Ribosomal protein S6 kinase a, polypeptide 1 (rps6ka1) in Danio rerio

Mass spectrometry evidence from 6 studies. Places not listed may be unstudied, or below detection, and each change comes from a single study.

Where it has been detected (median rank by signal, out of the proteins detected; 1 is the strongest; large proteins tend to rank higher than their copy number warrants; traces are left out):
embryo; rank 790 of 3800 (1 study)
larva; rank 1500 of 6000 (1 study)
larval trunk; rank 2100 of 5700 (1 study)
sperm; rank 2400 of 4700 (1 study)
ventricle; rank 2500 of 5000 (1 study)
atrium; rank 2800 of 5300 (1 study)

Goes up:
zebrafish PAC2 embryonic cell line cultured cells; day 14 (stationary phase) vs day 8 (exponential phase): 1.8-fold (n=4)
zebrafish PAC2 embryonic cell line cultured cells; day 28 (late stationary phase) vs day 4 (early exponential phase): 1.8-fold (n=3)